**15,16-DiHODE**

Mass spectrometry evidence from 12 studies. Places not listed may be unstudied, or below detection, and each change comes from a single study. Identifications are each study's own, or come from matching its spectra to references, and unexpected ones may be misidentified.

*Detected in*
* blood plasma (Homo sapiens)	4 studies
* corpus luteum (Bos taurus)	1 study
* umbilical cord blood plasma (Homo sapiens)	1 study
* blood serum (Homo sapiens)	1 study
* bronchoalveolar lavage fluid (Macaca mulatta)	1 study
* blood plasma (Macaca mulatta)	1 study
* left lung (Macaca mulatta)	1 study
* right lung (Macaca mulatta)	1 study
* trachea (Macaca mulatta)	1 study
* adipose tissue (Mus musculus)	1 study
* blood plasma (Mus musculus)	1 study
* liver (Mus musculus)	1 study
* blood plasma (Ovis aries)	1 study
* adipose tissue (Ovis aries)	1 study

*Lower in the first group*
* coconut oil high-fat diet vs chow diet — blood plasma of male C57BL/6N mice fed for 24 weeks — 3.9× (n=4)